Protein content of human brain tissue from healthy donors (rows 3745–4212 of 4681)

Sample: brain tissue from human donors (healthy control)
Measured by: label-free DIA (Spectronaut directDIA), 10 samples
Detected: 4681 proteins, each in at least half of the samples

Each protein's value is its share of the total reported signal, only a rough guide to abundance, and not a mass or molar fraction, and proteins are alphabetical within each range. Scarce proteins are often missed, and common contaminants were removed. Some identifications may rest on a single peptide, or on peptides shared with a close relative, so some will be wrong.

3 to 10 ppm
gene	accession	description
AADAT	Q8N5Z0	Kynurenine/alpha-aminoadipate aminotransferase, mitochondrial
ABCB9	Q9NP78	ABC-type oligopeptide transporter ABCB9
ABCF3	Q9NUQ8	ATP-binding cassette sub-family F member 3
ABHD11	Q8NFV4	sn-1-specific diacylglycerol lipase ABHD11
ABHD17C	Q6PCB6	Alpha/beta hydrolase domain-containing protein 17C
ABHD4	Q8TB40	(Lyso)-N-acylphosphatidylethanolamine lipase
ABHD5	Q8WTS1	1-acylglycerol-3-phosphate O-acyltransferase ABHD5
ABL2	P42684	Tyrosine-protein kinase ABL2
ACKR3	P25106	Atypical chemokine receptor 3
ACOX2	Q99424	Peroxisomal acyl-coenzyme A oxidase 2
ACSF2	Q96CM8	Medium-chain acyl-CoA ligase ACSF2, mitochondrial
ADCY2	Q08462	Adenylate cyclase type 2
ADRA2A	P08913	Alpha-2A adrenergic receptor
AFTPH	Q6ULP2	Aftiphilin
AGTPBP1	Q9UPW5	Cytosolic carboxypeptidase 1
AGTRAP	Q6RW13	Type-1 angiotensin II receptor-associated protein
AJM1	C9J069	Apical junction component 1 homolog
AKAP8L	Q9ULX6	A-kinase anchor protein 8-like
AKR1B10	O60218	Aldo-keto reductase family 1 member B10
ALDH1A3	P47895	Retinaldehyde dehydrogenase 3
ALOX5	P09917	Polyunsaturated fatty acid 5-lipoxygenase
AMFR	Q9UKV5	E3 ubiquitin-protein ligase AMFR
ANGEL2	Q5VTE6	Protein angel homolog 2
ANKLE2	Q86XL3	Ankyrin repeat and LEM domain-containing protein 2
ANKRD13A	Q8IZ07	Ankyrin repeat domain-containing protein 13A
ANKRD40	Q6AI12	Ankyrin repeat domain-containing protein 40
AP4S1	Q9Y587	AP-4 complex subunit sigma-1
AP5Z1	O43299	AP-5 complex subunit zeta-1
APBB2	Q92870	Amyloid beta precursor protein binding family B member 2
APH1A	Q96BI3	Gamma-secretase subunit APH-1A
ARG2	P78540	Arginase-2, mitochondrial
ARHGAP23	Q9P227	Rho GTPase-activating protein 23
ARHGAP27	Q6ZUM4	Rho GTPase-activating protein 27
ARHGAP32	A7KAX9	Rho GTPase-activating protein 32
ARHGEF10L	Q9HCE6	Rho guanine nucleotide exchange factor 10-like protein
ARHGEF17	Q96PE2	Rho guanine nucleotide exchange factor 17
ARID4B	Q4LE39	AT-rich interactive domain-containing protein 4B
ARL6	Q9H0F7	ADP-ribosylation factor-like protein 6
ARMCX2	Q7L311	Armadillo repeat-containing X-linked protein 2
ASF1A	Q9Y294	Histone chaperone ASF1A
ATG101	Q9BSB4	Autophagy-related protein 101
ATP11A	P98196	Phospholipid-transporting ATPase IH
ATRNL1	Q5VV63	Attractin-like protein 1
BAZ1B	Q9UIG0	Tyrosine-protein kinase BAZ1B
BCL2L2	Q92843	Bcl-2-like protein 2
BIN3	Q9NQY0	Bridging integrator 3
BORCS6	Q96GS4	BLOC-1-related complex subunit 6
BRD9	Q9H8M2	Bromodomain-containing protein 9
BRINP2	Q9C0B6	BMP/retinoic acid-inducible neural-specific protein 2
BRIX1	Q8TDN6	Ribosome biogenesis protein BRX1 homolog
BRPF3	Q9ULD4	Bromodomain and PHD finger-containing protein 3
BTBD17	A6NE02	BTB/POZ domain-containing protein 17
BUD13	Q9BRD0	BUD13 homolog
BYSL	Q13895	Bystin
C17orf100	A8MU93	Uncharacterized protein C17orf100
C2CD2	Q9Y426	C2 domain-containing protein 2
C2orf69	Q8N8R5	Mitochondrial protein C2orf69
C5orf22	Q49AR2	UPF0489 protein C5orf22
C7orf25	Q9BPX7	UPF0415 protein C7orf25
C9orf72	Q96LT7	Guanine nucleotide exchange factor C9orf72
CACNA1C	Q13936	Voltage-dependent L-type calcium channel subunit alpha-1C
CALCRL	Q16602	Calcitonin gene-related peptide type 1 receptor
CAMK4	Q16566	Calcium/calmodulin-dependent protein kinase type IV
CARD19	Q96LW7	Caspase recruitment domain-containing protein 19
CCDC177	Q9NQR7	Coiled-coil domain-containing protein 177
CCDC191	Q8NCU4	Coiled-coil domain-containing protein 191
CCDC8	Q9H0W5	Coiled-coil domain-containing protein 8
CD40	P25942	Tumor necrosis factor receptor superfamily member 5
CDC16	Q13042	Cell division cycle protein 16 homolog
CDC73	Q6P1J9	Parafibromin
CDIP1	Q9H305	Cell death-inducing p53-target protein 1
CDK4	P11802	Cyclin-dependent kinase 4
CENPE	Q02224	Centromere-associated protein E
CHAMP1	Q96JM3	Chromosome alignment-maintaining phosphoprotein 1
CHSY1	Q86X52	Chondroitin sulfate synthase 1
CISD3	P0C7P0	CDGSH iron-sulfur domain-containing protein 3, mitochondrial
CLDN10	P78369	Claudin-10
CLGN	O14967	Calmegin
CLIC2	O15247	Chloride intracellular channel protein 2
CLN3	Q13286	Battenin
CMPK2	Q5EBM0	UMP-CMP kinase 2, mitochondrial
CMTR2	Q8IYT2	Cap-specific mRNA (nucleoside-2'-O-)-methyltransferase 2
CNIH4	Q9P003	Protein cornichon homolog 4
CNKSR2	Q8WXI2	Connector enhancer of kinase suppressor of ras 2
CNNM4	Q6P4Q7	Metal transporter CNNM4
CNOT11	Q9UKZ1	CCR4-NOT transcription complex subunit 11
CNOT4	O95628	CCR4-NOT transcription complex subunit 4
COA1	Q9GZY4	Cytochrome c oxidase assembly factor 1 homolog
COG2	Q14746	Conserved oligomeric Golgi complex subunit 2
COG4	Q9H9E3	Conserved oligomeric Golgi complex subunit 4
COG6	Q9Y2V7	Conserved oligomeric Golgi complex subunit 6
COG7	P83436	Conserved oligomeric Golgi complex subunit 7
COMMD9	Q9P000	COMM domain-containing protein 9
COX17	Q14061	Cytochrome c oxidase copper chaperone
CPNE8	Q86YQ8	Copine-8
CPSF2	Q9P2I0	Cleavage and polyadenylation specificity factor subunit 2
CRACD	Q6ZU35	Capping protein-inhibiting regulator of actin dynamics
CWF19L1	Q69YN2	CWF19-like protein 1
CYB5D2	Q8WUJ1	Neuferricin
CYLD	Q9NQC7	Ubiquitin carboxyl-terminal hydrolase CYLD
CYP20A1	Q6UW02	Cytochrome P450 20A1
CYP27C1	Q4G0S4	Cytochrome P450 27C1
CYP4F11	Q9HBI6	Cytochrome P450 4F11
DCAF1	Q9Y4B6	DDB1- and CUL4-associated factor 1
DCUN1D3	Q8IWE4	DCN1-like protein 3
DCUN1D5	Q9BTE7	DCN1-like protein 5
DDO	Q99489	D-aspartate oxidase
DENND4C	Q5VZ89	DENN domain-containing protein 4C
DEPDC5	O75140	GATOR1 complex protein DEPDC5
DESI2	Q9BSY9	Deubiquitinase DESI2
DGAT1	O75907	Diacylglycerol O-acyltransferase 1
DHRS1	Q96LJ7	Dehydrogenase/reductase SDR family member 1
DHRS13	Q6UX07	Dehydrogenase/reductase SDR family member 13
DMAC1	Q96GE9	Distal membrane-arm assembly complex protein 1
DNAJC16	Q9Y2G8	DnaJ homolog subfamily C member 16
DPH1	Q9BZG8	2-(3-amino-3-carboxypropyl)histidine synthase subunit 1
DSEL	Q8IZU8	Dermatan-sulfate epimerase-like protein
DTX3	Q8N9I9	Probable E3 ubiquitin-protein ligase DTX3
DUSP15	Q9H1R2	Dual specificity protein phosphatase 15
EDC3	Q96F86	Enhancer of mRNA-decapping protein 3
EFNA5	P52803	Ephrin-A5
EIF1AD	Q8N9N8	Probable RNA-binding protein EIF1AD
EIF2B4	Q9UI10	Translation initiation factor eIF2B subunit delta
EPS8L2	Q9H6S3	Epidermal growth factor receptor kinase substrate 8-like protein 2
ERLIN1	O75477	Erlin-1
ESRP2	Q9H6T0	Epithelial splicing regulatory protein 2
EVI2A	P22794	Protein EVI2A
EXOSC4	Q9NPD3	Exosome complex component RRP41
EXOSC7	Q15024	Exosome complex component RRP42
FADD	Q13158	FAS-associated death domain protein
FAM118B	Q9BPY3	Protein FAM118B
FAM81A	Q8TBF8	Protein FAM81A
FAM98C	Q17RN3	Protein FAM98C
FAS	P25445	Tumor necrosis factor receptor superfamily member 6
FBXO38	Q6PIJ6	F-box only protein 38
FBXO6	Q9NRD1	F-box only protein 6
FCHO2	Q0JRZ9	F-BAR domain only protein 2
FDX1	P10109	Adrenodoxin, mitochondrial
FERRY3	Q9NQ89	Ferry endosomal RAB5 effector complex subunit 3
FGGY	Q96C11	FGGY carbohydrate kinase domain-containing protein
FOXI1	Q12951	Forkhead box protein I1
FRG1	Q14331	Protein FRG1
FRY	Q5TBA9	Protein furry homolog
FTSJ1	Q9UET6	tRNA (cytidine(32)/guanosine(34)-2'-O)-methyltransferase
GAK	O14976	Cyclin-G-associated kinase
GCFC2	P16383	Intron Large complex component GCFC2
GEMIN4	P57678	Gem-associated protein 4
GIT2	Q14161	ARF GTPase-activating protein GIT2
GK	P32189	Glycerol kinase
GNB1L	Q9BYB4	Guanine nucleotide-binding protein subunit beta-like protein 1
GON4L	Q3T8J9	GON-4-like protein
GPAT3	Q53EU6	Glycerol-3-phosphate acyltransferase 3
GPRIN3	Q6ZVF9	G protein-regulated inducer of neurite outgrowth 3
GRAMD2B	Q96HH9	GRAM domain-containing protein 2B
GRK3	P35626	G protein-coupled receptor kinase 3
GRM1	Q13255	Metabotropic glutamate receptor 1
GRM8	O00222	Metabotropic glutamate receptor 8
H1-6	P22492	Histone H1t
H2AX	P16104	Histone H2AX
HAT1	O14929	Histone acetyltransferase type B catalytic subunit
HDAC1	Q13547	Histone deacetylase 1
HEMK2	Q9Y5N5	Methyltransferase HEMK2
HOOK1	Q9UJC3	Protein Hook homolog 1
HPS6	Q86YV9	BLOC-2 complex member HPS6
HTATSF1	O43719	17S U2 SnRNP complex component HTATSF1
HYAL2	Q12891	Hyaluronidase-2
ICA1L	Q8NDH6	Islet cell autoantigen 1-like protein
IFI16	Q16666	Gamma-interferon-inducible protein 16
IFT27	Q9BW83	Intraflagellar transport protein 27 homolog
IGF1R	P08069	Insulin-like growth factor 1 receptor
IGSF3	O75054	Immunoglobulin superfamily member 3
IL16	Q14005	Pro-interleukin-16
INTS8	Q75QN2	Integrator complex subunit 8
IPO11	Q9UI26	Importin-11
IRS2	Q9Y4H2	Insulin receptor substrate 2
ITFG2	Q969R8	KICSTOR complex protein ITFG2
JCAD	Q9P266	Junctional cadherin 5-associated protein
JMY	Q8N9B5	Junction-mediating and -regulatory protein
KBTBD2	Q8IY47	Kelch repeat and BTB domain-containing protein 2
KCNJ6	P48051	G protein-activated inward rectifier potassium channel 2
KCTD10	Q9H3F6	BTB/POZ domain-containing adapter for CUL3-mediated RhoA degradation protein 3
KHK	P50053	Ketohexokinase
KIAA2013	Q8IYS2	Uncharacterized protein KIAA2013
KIFAP3	Q92845	Kinesin-associated protein 3
KLHL26	Q53HC5	Kelch-like protein 26
KLHL42	Q9P2K6	Kelch-like protein 42
KNDC1	Q76NI1	Kinase non-catalytic C-lobe domain-containing protein 1
KPNA2	P52292	Importin subunit alpha-1
LARP7	Q4G0J3	La-related protein 7
LIAS	O43766	Lipoyl synthase, mitochondrial
LMCD1	Q9NZU5	LIM and cysteine-rich domains protein 1
LMF2	Q9BU23	Lipase maturation factor 2
LRFN4	Q6PJG9	Leucine-rich repeat and fibronectin type-III domain-containing protein 4
LRRC7	Q96NW7	Leucine-rich repeat-containing protein 7
LRRC73	Q5JTD7	Leucine-rich repeat-containing protein 73
LRRTM3	Q86VH5	Leucine-rich repeat transmembrane neuronal protein 3
LVRN	Q6Q4G3	Aminopeptidase Q
LZTS1	Q9Y250	Leucine zipper putative tumor suppressor 1
MACO1	Q8N5G2	Macoilin
MAGT1	Q9H0U3	Dolichyl-diphosphooligosaccharide--protein glycosyltransferase subunit MAGT1
MAP3K10	Q02779	Mitogen-activated protein kinase kinase kinase 10
MAP4K3	Q8IVH8	Mitogen-activated protein kinase kinase kinase kinase 3
MATK	P42679	Megakaryocyte-associated tyrosine-protein kinase
MBLAC1	A4D2B0	Metallo-beta-lactamase domain-containing protein 1
MCM5	P33992	DNA replication licensing factor MCM5
MCM6	Q14566	DNA replication licensing factor MCM6
MCMBP	Q9BTE3	Mini-chromosome maintenance complex-binding protein
MCRIP1	C9JLW8	Mapk-regulated corepressor-interacting protein 1
MEF2C	Q06413	Myocyte-specific enhancer factor 2C
MFAP1	P55081	Microfibrillar-associated protein 1
MGMT	P16455	Methylated-DNA--protein-cysteine methyltransferase
MIPEP	Q99797	Mitochondrial intermediate peptidase
MMAA	Q8IVH4	Methylmalonic aciduria type A protein, mitochondrial
MOAP1	Q96BY2	Modulator of apoptosis 1
MON1A	Q86VX9	Vacuolar fusion protein MON1 homolog A
MPPED2	Q15777	Metallophosphoesterase MPPED2
MRPL2	Q5T653	Large ribosomal subunit protein uL2m
MRPL20	Q9BYC9	Large ribosomal subunit protein bL20m
MRPL21	Q7Z2W9	Large ribosomal subunit protein bL21m
MRPL32	Q9BYC8	Large ribosomal subunit protein bL32m
MRPL47	Q9HD33	Large ribosomal subunit protein uL29m
MSTO1	Q9BUK6	Protein misato homolog 1
MTHFS	P49914	5-formyltetrahydrofolate cyclo-ligase
MTMR14	Q8NCE2	Phosphatidylinositol-3,5-bisphosphate 3-phosphatase MTMR14
MTMR7	Q9Y216	Phosphatidylinositol-3-phosphate phosphatase MTMR7
MTMR8	Q96EF0	Phosphatidylinositol-3,5-bisphosphate 3-phosphatase MTMR8
MTOR	P42345	Serine/threonine-protein kinase mTOR
MX2	P20592	Interferon-induced GTP-binding protein Mx2
MZT2B	Q6NZ67	Mitotic-spindle organizing protein 2B
NADSYN1	Q6IA69	Glutamine-dependent NAD(+) synthetase
NCBP1	Q09161	Nuclear cap-binding protein subunit 1
NFKB1	P19838	Nuclear factor NF-kappa-B p105 subunit
NFKBIB	Q15653	NF-kappa-B inhibitor beta
NGEF	Q8N5V2	Ephexin-1
NKRF	O15226	NF-kappa-B-repressing factor
NOCT	Q9UK39	Nocturnin
NOL11	Q9H8H0	Nucleolar protein 11
NOL12	Q9UGY1	Nucleolar protein 12
NPIPB2	A6NJ64	Nuclear pore complex-interacting protein family member B2
NPM2	Q86SE8	Nucleoplasmin-2
NPR2	P20594	Atrial natriuretic peptide receptor 2
NPRL3	Q12980	GATOR1 complex protein NPRL3
NSMCE3	Q96MG7	Non-structural maintenance of chromosomes element 3 homolog
NSRP1	Q9H0G5	Nuclear speckle splicing regulatory protein 1
NT5C3A	Q9H0P0	Cytosolic 5'-nucleotidase 3A
NTAQ1	Q96HA8	Protein N-terminal glutamine amidohydrolase
NUP188	Q5SRE5	Nucleoporin NUP188
NUP35	Q8NFH5	Nucleoporin NUP35
NUP58	Q9BVL2	Nucleoporin p58/p45
NUP62	P37198	Nuclear pore glycoprotein p62
NXF1	Q9UBU9	Nuclear RNA export factor 1
OAS3	Q9Y6K5	2'-5'-oligoadenylate synthase 3
OCLN	Q16625	Occludin
OGFOD1	Q8N543	Prolyl 3-hydroxylase OGFOD1
OMA1	Q96E52	Metalloendopeptidase OMA1, mitochondrial
ORMDL1	Q9P0S3	ORM1-like protein 1
ORMDL3	Q8N138	ORM1-like protein 3
OSBPL10	Q9BXB5	Oxysterol-binding protein-related protein 10
OSBPL6	Q9BZF3	Oxysterol-binding protein-related protein 6
OXNAD1	Q96HP4	Oxidoreductase NAD-binding domain-containing protein 1
P3H4	Q92791	Endoplasmic reticulum protein SC65
PAK5	Q9P286	Serine/threonine-protein kinase PAK 5
PARL	Q9H300	Presenilin-associated rhomboid-like protein, mitochondrial
PBRM1	Q86U86	Protein polybromo-1
PCF11	O94913	Pre-mRNA cleavage complex 2 protein Pcf11
PEDS1	A5PLL7	Plasmanylethanolamine desaturase 1
PELP1	Q8IZL8	Proline-, glutamic acid- and leucine-rich protein 1
PEX19	P40855	Peroxisomal biogenesis factor 19
PEX3	P56589	Peroxisomal biogenesis factor 3
PHF3	Q92576	PHD finger protein 3
PHLDB1	Q86UU1	Pleckstrin homology-like domain family B member 1
PHLDB3	Q6NSJ2	Pleckstrin homology-like domain family B member 3
PHLPP1	O60346	PH domain leucine-rich repeat-containing protein phosphatase 1
PIGG	Q5H8A4	GPI ethanolamine phosphate transferase 2, catalytic subunit
PIK3C2A	O00443	Phosphatidylinositol 4-phosphate 3-kinase C2 domain-containing subunit alpha
PIK3CB	P42338	Phosphatidylinositol 4,5-bisphosphate 3-kinase catalytic subunit beta isoform
PJA2	O43164	E3 ubiquitin-protein ligase Praja-2
PLEKHA2	Q9HB19	Pleckstrin homology domain-containing family A member 2
PLEKHM2	Q8IWE5	Pleckstrin homology domain-containing family M member 2
PLP2	Q04941	Proteolipid protein 2
PLPP1	O14494	Phospholipid phosphatase 1
PLRG1	O43660	Pleiotropic regulator 1
PNMA2	Q9UL42	Paraneoplastic antigen Ma2
POGLUT3	Q7Z4H8	Protein O-glucosyltransferase 3
POLG	P54098	DNA polymerase subunit gamma-1
POLR2G	P62487	DNA-directed RNA polymerase II subunit RPB7
PPCDC	Q96CD2	Phosphopantothenoylcysteine decarboxylase
PPIE	Q9UNP9	Peptidyl-prolyl cis-trans isomerase E
PPIP5K1	Q6PFW1	Inositol hexakisphosphate and diphosphoinositol-pentakisphosphate kinase 1
PPP1R14C	Q8TAE6	Protein phosphatase 1 regulatory subunit 14C
PPP1R1A	Q13522	Protein phosphatase 1 regulatory subunit 1A
PPP1R3D	O95685	Protein phosphatase 1 regulatory subunit 3D
PPP4R1	Q8TF05	Serine/threonine-protein phosphatase 4 regulatory subunit 1
PPP4R2	Q9NY27	Serine/threonine-protein phosphatase 4 regulatory subunit 2
PPP4R3A	Q6IN85	Serine/threonine-protein phosphatase 4 regulatory subunit 3A
PRPF40A	O75400	Pre-mRNA-processing factor 40 homolog A
PRRC1	Q96M27	Protein PRRC1
PSD2	Q9BQI7	PH and SEC7 domain-containing protein 2
PSME3IP1	Q9GZU8	PSME3-interacting protein
PSMG3	Q9BT73	Proteasome assembly chaperone 3
PTCD3	Q96EY7	Small ribosomal subunit protein mS39
PUM1	Q14671	Pumilio homolog 1
PXN	P49023	Paxillin
R3HDM2	Q9Y2K5	R3H domain-containing protein 2
RAB30	Q15771	Ras-related protein Rab-30
RABEPK	Q7Z6M1	Rab9 effector protein with kelch motifs
RASGRF1	Q13972	Ras-specific guanine nucleotide-releasing factor 1
RBM26	Q5T8P6	RNA-binding protein 26
RBM27	Q9P2N5	RNA-binding protein 27
RBM42	Q9BTD8	RNA-binding protein 42
RBX1	P62877	E3 ubiquitin-protein ligase RBX1
RCCD1	A6NED2	RCC1 domain-containing protein 1
RCSD1	Q6JBY9	CapZ-interacting protein
RELL1	Q8IUW5	RELT-like protein 1
RETREG1	Q9H6L5	Reticulophagy regulator 1
RFFL	Q8WZ73	E3 ubiquitin-protein ligase rififylin
RFK	Q969G6	Riboflavin kinase
RGPD5	Q99666	RANBP2-like and GRIP domain-containing protein 5/6
RIC1	Q4ADV7	Guanine nucleotide exchange factor subunit RIC1
RIMS2	Q9UQ26	Regulating synaptic membrane exocytosis protein 2
RIN1	Q13671	Ras and Rab interactor 1
RLBP1	P12271	Retinaldehyde-binding protein 1
RMND5A	Q9H871	E3 ubiquitin-protein transferase RMND5A
RNF141	Q8WVD5	RING finger protein 141
RNF25	Q96BH1	E3 ubiquitin-protein ligase RNF25
RPL37A	P61513	Large ribosomal subunit protein eL43
RPP25L	Q8N5L8	Ribonuclease P protein subunit p25-like protein
RPP30	P78346	Ribonuclease P protein subunit p30
RPRD2	Q5VT52	Regulation of nuclear pre-mRNA domain-containing protein 2
RRAGB	Q5VZM2	Ras-related GTP-binding protein B
RSL1D1	O76021	Ribosomal L1 domain-containing protein 1
RWDD4	Q6NW29	RWD domain-containing protein 4
SART1	O43290	U4/U6.U5 tri-snRNP-associated protein 1
SBF2	Q86WG5	Myotubularin-related protein 13
SCAF1	Q9H7N4	Splicing factor, arginine/serine-rich 19
SCAF4	O95104	SR-related and CTD-associated factor 4
SCN1A	P35498	Sodium channel protein type 1 subunit alpha
SELENOS	Q9BQE4	Selenoprotein S
SEPSECS	Q9HD40	O-phosphoseryl-tRNA(Sec) selenium transferase
SGSM1	Q2NKQ1	Small G protein signaling modulator 1
SHISA9	B4DS77	Protein shisa-9
SIDT2	Q8NBJ9	SID1 transmembrane family member 2
SKIC2	Q15477	Superkiller complex protein 2
SLC10A4	Q96EP9	Sodium/bile acid cotransporter 4
SLC17A8	Q8NDX2	Vesicular glutamate transporter 3
SLC27A2	O14975	Long-chain fatty acid transport protein 2
SLC2A5	P22732	Solute carrier family 2, facilitated glucose transporter member 5
SLC35B1	P78383	Solute carrier family 35 member B1
SLC35E1	Q96K37	Solute carrier family 35 member E1
SLC38A2	Q96QD8	Sodium-coupled neutral amino acid symporter 2
SLC4A1AP	Q9BWU0	Kanadaptin
SLC6A15	Q9H2J7	Sodium-dependent neutral amino acid transporter B(0)AT2
SLC8A3	P57103	Sodium/calcium exchanger 3
SLTM	Q9NWH9	SAFB-like transcription modulator
SMAP	O00193	Small acidic protein
SMARCA5	O60264	SWI/SNF-related matrix-associated actin-dependent regulator of chromatin subfamily A member 5
SMARCB1	Q12824	SWI/SNF-related matrix-associated actin-dependent regulator of chromatin subfamily B member 1
SMARCD1	Q96GM5	SWI/SNF-related matrix-associated actin-dependent regulator of chromatin subfamily D member 1
SMG8	Q8ND04	Nonsense-mediated mRNA decay factor SMG8
SMIM43	Q4W5P6	Small integral membrane protein 43
SMNDC1	O75940	Survival of motor neuron-related-splicing factor 30
SMPD3	Q9NY59	Sphingomyelin phosphodiesterase 3
SMUG1	Q53HV7	Single-strand selective monofunctional uracil DNA glycosylase
SNUPN	O95149	Snurportin-1
SOS1	Q07889	Son of sevenless homolog 1
SPAG7	O75391	Sperm-associated antigen 7
SPG21	Q9NZD8	Maspardin
SPRED1	Q7Z699	Sprouty-related, EVH1 domain-containing protein 1
SSTR3	P32745	Somatostatin receptor type 3
SSU72	Q9NP77	RNA polymerase II subunit A C-terminal domain phosphatase SSU72
STAC2	Q6ZMT1	SH3 and cysteine-rich domain-containing protein 2
STAG2	Q8N3U4	Cohesin subunit SA-2
STARD13	Q9Y3M8	StAR-related lipid transfer protein 13
STAT3	P40763	Signal transducer and activator of transcription 3
STING1	Q86WV6	Stimulator of interferon genes protein
STK3	Q13188	Serine/threonine-protein kinase 3
STK4	Q13043	Serine/threonine-protein kinase 4
STX17	P56962	Syntaxin-17
STX18	Q9P2W9	Syntaxin-18
SYMPK	Q92797	Symplekin
SYNRG	Q9UMZ2	Synergin gamma
SYT4	Q9H2B2	Synaptotagmin-4
SYTL2	Q9HCH5	Synaptotagmin-like protein 2
TAF6	P49848	Transcription initiation factor TFIID subunit 6
TAF9	Q16594	Transcription initiation factor TFIID subunit 9
TANC1	Q9C0D5	Protein TANC1
TANC2	Q9HCD6	Protein TANC2
TAOK2	Q9UL54	Serine/threonine-protein kinase TAO2
TBC1D23	Q9NUY8	TBC1 domain family member 23
TBC1D7	Q9P0N9	TBC1 domain family member 7
TBL1X	O60907	F-box-like/WD repeat-containing protein TBL1X
TCAF1	Q9Y4C2	TRPM8 channel-associated factor 1
TEFM	Q96QE5	Transcription elongation factor, mitochondrial
TES	Q9UGI8	Testin
TEX10	Q9NXF1	Testis-expressed protein 10
TEX2	Q8IWB9	Testis-expressed protein 2
THEM4	Q5T1C6	Acyl-coenzyme A thioesterase THEM4
TIMELESS	Q9UNS1	Protein timeless homolog
TMBIM6	P55061	Bax inhibitor 1
TMEFF2	Q9UIK5	Tomoregulin-2
TMEM121B	Q9BXQ6	Transmembrane protein 121B
TMEM127	O75204	Transmembrane protein 127
TMEM135	Q86UB9	Transmembrane protein 135
TMEM161A	Q9NX61	Transmembrane protein 161A
TMEM235	A6NFC5	Transmembrane protein 235
TMEM240	Q5SV17	Transmembrane protein 240
TMEM263	Q8WUH6	Transmembrane protein 263
TMEM275	A0A0U1RQS6	Transmembrane protein 275
TMEM9	Q9P0T7	Proton-transporting V-type ATPase complex assembly regulator TMEM9
TMUB1	Q9BVT8	Transmembrane and ubiquitin-like domain-containing protein 1
TOP3B	O95985	DNA topoisomerase 3-beta-1
TP53BP2	Q13625	Apoptosis-stimulating of p53 protein 2
TPCN1	Q9ULQ1	Two pore channel protein 1
TRA2B	P62995	Transformer-2 protein homolog beta
TRADD	Q15628	Tumor necrosis factor receptor type 1-associated DEATH domain protein
TRAPPC11	Q7Z392	Trafficking protein particle complex subunit 11
TRAPPC14	Q8WVR3	Trafficking protein particle complex subunit 14
TRIP12	Q14669	E3 ubiquitin-protein ligase TRIP12
TRMT2A	Q8IZ69	tRNA (uracil-5-)-methyltransferase homolog A
TRMT6	Q9UJA5	tRNA (adenine(58)-N(1))-methyltransferase non-catalytic subunit TRM6
TRMT61B	Q9BVS5	tRNA (adenine(58)-N(1))-methyltransferase, mitochondrial
TRRAP	Q9Y4A5	Transformation/transcription domain-associated protein
TRUB1	Q8WWH5	Pseudouridylate synthase TRUB1
TTBK1	Q5TCY1	Tau-tubulin kinase 1
TUBGCP2	Q9BSJ2	Gamma-tubulin complex component 2
TXNL4A	P83876	Thioredoxin-like protein 4A
TXNL4B	Q9NX01	Thioredoxin-like protein 4B
U2AF1	Q01081	Splicing factor U2AF 35 kDa subunit
UBE3B	Q7Z3V4	Ubiquitin-protein ligase E3B
UEVLD	Q8IX04	Ubiquitin-conjugating enzyme E2 variant 3
UGDH	O60701	UDP-glucose 6-dehydrogenase
UNC119	Q13432	Protein unc-119 homolog A
UNC93B1	Q9H1C4	Protein unc-93 homolog B1
UPP1	Q16831	Uridine phosphorylase 1
USE1	Q9NZ43	Vesicle transport protein USE1
USP12	O75317	Ubiquitin carboxyl-terminal hydrolase 12
USP13	Q92995	Ubiquitin carboxyl-terminal hydrolase 13
USP19	O94966	Ubiquitin carboxyl-terminal hydrolase 19
USP54	Q70EL1	Ubiquitin carboxyl-terminal hydrolase 54
UVRAG	Q9P2Y5	UV radiation resistance-associated gene protein
VCPIP1	Q96JH7	Deubiquitinating protein VCPIP1
VPS37A	Q8NEZ2	Vacuolar protein sorting-associated protein 37A
VPS9D1	Q9Y2B5	VPS9 domain-containing protein 1
WASHC2C	Q9Y4E1	WASH complex subunit 2C
WASHC3	Q9Y3C0	WASH complex subunit 3
WDFY3	Q8IZQ1	WD repeat and FYVE domain-containing protein 3
WDR18	Q9BV38	WD repeat-containing protein 18
WDR41	Q9HAD4	WD repeat-containing protein 41
WDR43	Q15061	WD repeat-containing protein 43
WDSUB1	Q8N9V3	WD repeat, SAM and U-box domain-containing protein 1
WLS	Q5T9L3	Protein wntless homolog
XAB2	Q9HCS7	Pre-mRNA-splicing factor SYF1
XPC	Q01831	DNA repair protein complementing XP-C cells
XRN2	Q9H0D6	5'-3' exoribonuclease 2
YIF1A	O95070	Protein YIF1A
YRDC	Q86U90	Threonylcarbamoyl-AMP synthase
ZDHHC14	Q8IZN3	Palmitoyltransferase ZDHHC14
ZDHHC2	Q9UIJ5	Palmitoyltransferase ZDHHC2
ZDHHC9	Q9Y397	Palmitoyltransferase ZDHHC9
ZFYVE16	Q7Z3T8	Zinc finger FYVE domain-containing protein 16
ZFYVE19	Q96K21	Abscission/NoCut checkpoint regulator
ZFYVE27	Q5T4F4	Protrudin
ZIK1	Q3SY52	Zinc finger protein interacting with ribonucleoprotein K
ZNF428	Q96B54	Zinc finger protein 428
ZNF483	Q8TF39	Zinc finger protein 483
ZNF622	Q969S3	Cytoplasmic 60S subunit biogenesis factor ZNF622
ZNF706	Q9Y5V0	Zinc finger protein 706
ZWINT	O95229	Outer kinetochore KNL1 complex subunit ZWINT